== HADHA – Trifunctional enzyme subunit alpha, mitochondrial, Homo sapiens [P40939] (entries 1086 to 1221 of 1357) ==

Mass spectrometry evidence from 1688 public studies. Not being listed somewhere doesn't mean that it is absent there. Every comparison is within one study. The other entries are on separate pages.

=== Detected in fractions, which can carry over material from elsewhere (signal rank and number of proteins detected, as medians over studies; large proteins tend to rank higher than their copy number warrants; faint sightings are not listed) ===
aorta, whole extract  rank 430 of 2000 (1 study)
KBM-7 cells, chromatin  rank 550 of 3200 (1 study)
LNCaP cells, extracellular vesicles  rank 610 of 3800 (1 study)
Huh7 cells, nucleus  rank 640 of 4200 (1 study)
frontal cortex, aggregate-depleted supernatant  rank 400 of 1500 (1 study)
pancreatic cancer cell lines, culture medium  rank 420 of 1800 (1 study)
pancreatic stellate cells, cell surface  rank 420 of 1800 (1 study)
PANC-1 cells, cell surface  rank 390 of 1400 (1 study)
KOPN-8 cells, cell surface  rank 470 of 2100 (1 study)
fetal cortex cerebroids, cellular CHAPS-soluble fraction  rank 540 of 2700 (1 study)
SH-SY5Y cells, plasma membrane  rank 720 of 4600 (1 study)
foreskin fibroblasts, nucleus  rank 720 of 4500 (1 study)
IMR-5 cells, plasma membrane  rank 740 of 4500 (1 study)
Caco-2 cells, culture medium  rank 490 of 2000 (1 study)
HL-60 cells, nucleus  rank 470 of 1900 (1 study)
NB-EBC1 cells, plasma membrane  rank 820 of 5000 (1 study)
breast adipose tissue, extracellular vesicles  rank 560 of 2300 (1 study)
U2OS cells, nucleus  rank 660 of 3100 (1 study)
KG-1a cells, SMA-resistant membranes  rank 620 of 2700 (1 study)
fetal cortex cerebroids, insoluble extracellular matrix fraction  rank 600 of 2500 (1 study)
NGP cells, plasma membrane  rank 910 of 5500 (1 study)
16HBE14o- cells, microvesicles (Homo sapiens with Mycobacteroides abscessus)  rank 840 of 4500 (1 study)
MIA PaCa-2 cells, soluble fraction  rank 570 of 2000 (1 study)
MDA-MB-231 cells, nucleus  rank 870 of 4600 (1 study)
trophectoderm stem cells, extracellular vesicles  rank 610 of 2300 (1 study)
KE-37 cells, centrosomes  rank 710 of 3000 (1 study)
platelets, secretome  rank 570 of 1900 (1 study)
NLF cells, plasma membrane  rank 910 of 4300 (1 study)
NBL-S cells, plasma membrane  rank 990 of 4800 (1 study)
HEK293F cells, cytoplasm  rank 1100 of 5700 (1 study)
vascular smooth muscle cells, extracellular vesicles  rank 990 of 3900 (1 study)
fibroblasts, cytosol  rank 1300 of 6100 (1 study)
fibroblasts, cytosol (Homo sapiens with Murine respirovirus)  rank 1300 of 5900 (1 study)
Jurkat cells, extracellular vesicles  rank 1100 of 4600 (1 study)
hippocampus, lysis buffer extract  rank 1200 of 4300 (1 study)
A549 cells, late endosomes (Homo sapiens with Influenza A virus)  rank 1700 of 7200 (1 study)
A549 cells, early endosomes (Homo sapiens with Influenza A virus)  rank 2200 of 7400 (1 study)

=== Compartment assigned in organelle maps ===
mitochondrion  U2OS cells, NCI-H1568 cells, NCI-H1975 cells, NCI-H2009 cells, Flp-In 293 cells, MRC-5 cells, fibroblasts, HFFF2 cells, liver, HEK293 cells, SGBS adipocytes, THP-1 cells, iNeurons, iPSC-CMs, CFBE41o- cells, A549 cells

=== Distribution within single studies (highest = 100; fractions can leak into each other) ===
pleura cancer cell lines 100, biliary tract cancer cell lines 90, soft tissue cancer cell lines 89, pancreas cancer cell lines 76, down to haematopoietic and lymphoid cancer cell lines 43
SK-BR-3 cells 100, HCC1569 cells 80, MCF7 cells 76, HCC70 cells 75, down to BT-549 cells 50
HCC2157 cells 100, SUM185PE cells 47, MDA-MB-453 cells 36, MDA-MB-468 cells 36, down to BT-549 cells 29
hepatocytes 100, Kupffer cells 27, hepatic stellate cells 8, liver sinusoidal endothelial cells 5
foreskin fibroblasts 100, induced pluripotent stem cells 50, embryoid bodies 49
RKO cells 100, HT-29 cells 74, induced pluripotent stem cells 54
RS4;11 cells cell surface 100, EBV B lymphoblastoid cells cell surface 96, TOM-1 cells cell surface 50, SUP-B15 cells cell surface 46, down to KOPN-8 cells cell surface 29
HL-60 cells 100, MM1 cells 81, ML-2 cells 68, Mono-Mac-6 cells 64, down to UT-7 cells 15
SK-MEL-3 cells 100, G-361 cells 79, SH-4 cells 58, RPMI-7951 cells 50, down to A375 cells 36
COG-LL-355h cells 100, MHH-CALL-4 cells 99, TALL-104 cells 98, Kasumi-10 cells 96, down to MOLT-4 cells 41
KYSE-270 cells 100, TT cells 96, SU.86.86 cells 91, COR-L24 cells 38
foreskin fibroblasts 100, 2102Ep cells 54, embryonic stem cells 29
Caco-2 cells membranes 100, SK-BR-3 cells membranes 52, PNT2 cells membranes 23
NUGC cells 100, HFE cells 49, MKN cells 33
HUVEC 100, iPSC-derived endothelial cells 90, induced pluripotent stem cells 34
fractions of trophectoderm stem cells: nanovesicles 100, whole 47, extracellular vesicles 12
adipocytes 100, white adipose tissue 49, stromal vascular fraction 46
U2OS cells 100, RPE1 cells 60, HEK293T cells 47, HCT116 cells 36
HepG2 cells 100, PLC/PRF/5 cells 76, SNU-182 cells 54, HuH-1 cells 54, down to Hep3B cells 21
NCI-H2030 cells 100, K562 cells 95, MCF7 cells 85, BLM cells 78, down to NCI-H1975 cells 45
HepG2 cells 100, LNCaP cells 36, U2OS cells 30, GAMG cells 17, down to HEK293 cells 13
HepG2 cells 100, PLC/PRF/5 cells 76, HuH-1 cells 54, SNU-182 cells 54, down to Hep3B cells 21
astrocytes 100, GIN8 cells 74, GIN28 cells 67, GIN31 cells 50
astrocytes membranes 100, GIN8 cells membranes 63, GIN28 cells membranes 58, GIN31 cells membranes 39
PANC-1 cells 100, PANC-1 and stellate cell co-culture 74, pancreatic stellate cells 10
PANC-1 cells 100, PANC-1 and stellate cell co-culture 94, pancreatic stellate cells 46
KURAMOCHI cells 100, SK-OV-3 cells 88, CaOV3 cells 83, OVSAHO cells 78, down to JHOC-5 cells 46
bone marrow reticulocytes 100, reticulocytes 1
gastric tumor tissue 100, gastric tumor stroma 61, gastric tumor tissue immune cells 49
MCF-12F cells mitochondria 100, T47D cells mitochondria 50, MDA-MB-231 cells mitochondria 32
MCF10A cells 100, BT-549 cells 22, MDA-MB-231 cells 18
terminal ileum 100, proximal colon 44, distal colon 37
fractions of HEK293T cells: whole 100, REEP5-positive ER membrane vesicles 55, microsomes 47
fractions of HEK293T cells: whole 100, SEC61b-positive ER membrane vesicles 43, microsomes 33
fractions of aorta: whole extract 100, anion exchange late peak 79, anion exchange early peak 30
fractions of MDA-MB-231 cells: motile vesicles 100, blebbisomes 70, large extracellular vesicles 12, small extracellular vesicles 2

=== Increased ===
human 1BR3-hTERT immortalized fibroblasts; 6 Gy irradiation (48 h) vs untreated, in PBRM1 knockout cells: 1.5-fold (n=2)
human ASC/TERT1 adipose-derived mesenchymal stem cells carrying an empty vector; osteogenic induction for 14 days vs growth medium (day 0), mock control cells: 1.9-fold (n=3)
human ASC/TERT1 adipose-derived mesenchymal stem cells carrying a control shRNA vector; osteogenic induction for 14 days vs growth medium (day 0), control shRNA cells: 2-fold (n=3)
human bone marrow-derived mesenchymal stromal cells expanded in culture; adipogenic differentiation (14 days) vs undifferentiated: 2.5-fold (n=5)
human bone marrow reticulocytes vs human circulating reticulocytes isolated from peripheral blood; bone marrow (immature) reticulocytes vs circulating reticulocytes: 330-fold (n=4)
10-week cortical organoids differentiated from human induced pluripotent stem cells vs human induced pluripotent stem cells (UCLiOO017-A-1 line); cortical organoids (IDMA medium) vs undifferentiated iPSCs: 1.6-fold (n=3)
10-week cortical organoids differentiated from human induced pluripotent stem cells vs human induced pluripotent stem cells (UCLiOO017-A-1 line); cortical organoids (BrainPhys medium) vs undifferentiated iPSCs: 2.2-fold (n=3)
normal human dermal fibroblasts cultured in vitro; conversion into adipocyte-like cells vs non-converted fibroblasts: 1.9-fold (n=6)
human neocortex-derived neuroepithelial stem cell cultures; 30 days of differentiation vs undifferentiated stem cells: 2.2-fold (n=3)
human neocortex-derived neuroepithelial stem cell cultures; 60 days of differentiation vs undifferentiated stem cells: 3.8-fold (n=3)
human neocortex-derived neuroepithelial stem cell cultures; 90 days of differentiation vs undifferentiated stem cells: 3.4-fold (n=3)
human neocortex-derived neuroepithelial stem cell cultures; 120 days of differentiation vs undifferentiated stem cells: 4.3-fold (n=2)
adipocytes differentiated in culture from stromal vascular fraction cells of human subcutaneous adipose tissue; rosiglitazone vs solvent control: 7.8-fold (n=7)
laser-microdissected epithelial cells from human fallopian tube lesions and high-grade serous carcinoma; invasive carcinoma vs FOXJ1-negative epithelium: 1.5-fold (n=6)
human HaCaT keratinocyte cells transduced with lentiviral shRNA; filaggrin shRNA knockdown vs scrambled shRNA control: 1.6-fold (n=4)
human HCC827 lung adenocarcinoma cells; gefitinib-resistant HCC827/GR vs parental HCC827: 2.6-fold (n=3)
human induced pluripotent stem cells undergoing hepatogenic differentiation; day 12 of hepatogenic differentiation vs day 0 undifferentiated: 2.2-fold (n=4)
human induced pluripotent stem cells undergoing hepatogenic differentiation; day 12 of HC3X differentiation vs day 0 undifferentiated: 4.1-fold (n=4)
human induced pluripotent stem cells undergoing hepatogenic differentiation; day 20 of HC3X differentiation vs day 0 undifferentiated: 6.2-fold (n=4)
3D spheroids of primary human hepatocytes; elafibranor (5x Cmax, 7 days) vs DMSO vehicle: 1.6-fold (n=5)
human HFFF-TERT fibroblasts, cell-surface glycoprotein enrichment; vaccinia virus infection (18 h) vs mock: 1.7-fold (n=2)
human HL-60 acute myeloid leukemia cells; venetoclax-azacitidine resistant subline vs parental: 1.8-fold (n=4)
human HT29 colorectal cancer cells; PHD2 and GSTP1 double knockout vs control: 1.7-fold (n=3)
human hTERT RPE-1 retinal pigment epithelial cells; ionizing radiation-induced senescence vs proliferating cells: 1.7-fold (n=4)
human imBMEP-A immortalized bone marrow erythroid progenitor cells; day 7 vs day 0 of differentiation: 1.6-fold (n=8)
induced hepatocytes differentiated from human iPSCs in culture vs human induced pluripotent stem cells; induced hepatocytes vs iPSCs, both control: 2.6-fold (n=5)
human hiPSC-derived Ngn2-induced neurons vs human hiPSCs; Ngn2-induced neurons (18 days) vs hiPSCs: 2.2-fold (n=2)
day-12 induced neurons derived from human H9 embryonic stem cells; ATG12 knockout vs wild type: 1.4-fold (n=3)
human iPSC-derived cells carrying doxycycline-inducible NGN2, cultured feeder-free; day 7 of neuronal induction vs undifferentiated iPSCs: 1.6-fold (n=3)
human iPSC-derived cells carrying doxycycline-inducible NGN2, cultured feeder-free; day 14 of neuronal induction vs undifferentiated iPSCs: 1.7-fold (n=3)
infrarenal abdominal aorta tissue from human adults; aneurysm tissue without thrombus vs control aorta: 1.5-fold (n=5)
human iPSC-derived cardiomyocytes; day 60 vs day 5 of maturation, wild type: 11-fold (n=3)
human iPSC-derived cardiomyocytes; day 60 vs day 5 of maturation, cTnC D65A mutant: 9.1-fold (n=3)
human iPSC-derived endothelial cells vs human induced pluripotent stem cells; iPSC-derived endothelial cells (day 21) vs undifferentiated iPSCs: 2.7-fold (n=3)
human induced pluripotent stem cells differentiated into keratinocytes in culture; day 17 of differentiation vs day 0: 2.8-fold (n=5)
human KOLF2.1J iPSCs differentiated into neurons in culture; day 7 of neuronal differentiation vs undifferentiated iPSCs: 2.1-fold (n=5)
human KOLF2.1J iPSCs differentiated into neurons in culture; day 10 of neuronal differentiation vs undifferentiated iPSCs: 1.6-fold (n=5)
human KOLF2.1J iPSCs differentiated into neurons in culture; day 14 of neuronal differentiation vs undifferentiated iPSCs: 1.5-fold (n=5)
human NGN3-inducible iPSC-derived neurons (NGN3m line) differentiated in culture; day 5 vs day 0 of doxycycline-induced NGN3 differentiation: 1.8-fold (n=3)
human NGN3-inducible iPSC-derived neurons (NGN3m line) differentiated in culture; day 5 vs day 3 of doxycycline-induced NGN3 differentiation: 1.6-fold (n=3)
human Ff-I01 iPSCs differentiated into hepatocyte-like cells in 2D culture; day 7 of differentiation vs day 0 iPSCs: 1.5-fold (n=3)
human Ff-I01 iPSCs differentiated into hepatocyte-like cells in 2D culture; day 9 of differentiation vs day 0 iPSCs: 1.5-fold (n=3)
human Ff-I01 iPSCs differentiated into hepatocyte-like cells in 2D culture; day 11 of differentiation vs day 0 iPSCs: 1.8-fold (n=3)
human Ff-I01 iPSCs differentiated into hepatocyte-like cells in 2D culture; day 13 of differentiation vs day 0 iPSCs: 2.7-fold (n=3); this study has 2 more such comparisons
human jejunal enteroids derived from adult stem cells; basal-out suspension culture vs Matrigel culture, both in differentiation medium for 6 days: 1.8-fold (n=4)
human jejunal enteroids derived from adult stem cells; apical-out suspension culture vs Matrigel culture, both in differentiation medium for 6 days: 2.9-fold (n=4)
human K562 cells with SNORD127 gene inactivated; PMA vs untreated, in SNORD127-inactivated cells: 1.7-fold (n=3)
human K562 cells with SNORD91A gene inactivated; PMA vs untreated, in SNORD91A-inactivated cells: 1.7-fold (n=4)
immortalized human KM155C25 skeletal muscle satellite cells; differentiation day 1 (24 h) vs proliferating myoblasts (day -1): 1.3-fold (n=3)
immortalized human KM155C25 skeletal muscle satellite cells; differentiation day 2 (48 h) vs proliferating myoblasts (day -1): 1.3-fold (n=3)
immortalized human KM155C25 skeletal muscle satellite cells; differentiation day 3 (72 h) vs proliferating myoblasts (day -1): 1.4-fold (n=3)
immortalized human KM155C25 skeletal muscle satellite cells; differentiation day 4 (96 h) vs proliferating myoblasts (day -1): 1.5-fold (n=3)
fresh-frozen tumour tissue from patients with liver or bile duct cancers; hepatocellular carcinoma vs intrahepatic cholangiocarcinoma on normal liver: 2.8-fold (n=6)
human LNCaP prostate cancer cells grown in 2D culture; apalutamide-resistant vs parental: 1.6-fold (n=3)
human LUHMES cells differentiated towards neurons in culture; day 15 of differentiation vs day 0, wild type: 1.5-fold (n=3)
human MDA-MB-231 breast cancer cells; palbociclib (7 days) vs DMSO, in serum-containing medium: 2.4-fold (n=2)
human MDA-MB-231 breast cancer cells; palbociclib (7 days) vs DMSO, serum-free medium for the last 24 h: 2.3-fold (n=3)
human MDA-MB-231 triple-negative breast cancer cells; radioresistant vs parental (radiosensitive): 1.7-fold (n=3)
human MKL-1 Merkel cell carcinoma cells; TA shRNA knockdown vs wild type (10 days): 1.7-fold (n=3)
human MM.1S multiple myeloma cells; E14 (1 µM, 18 h) vs DMSO: 1.7-fold (n=4)
human MOLM-14 acute myeloid leukemia cells; crenolanib plus HPI-1 combination vs DMSO control: 1.3-fold (n=3)
surface proteins of human monocyte-derived macrophages differentiated in culture from CD14+ blood monocytes; interleukin-4 (M2a polarisation) vs M-CSF-only control: 2.8-fold (n=2)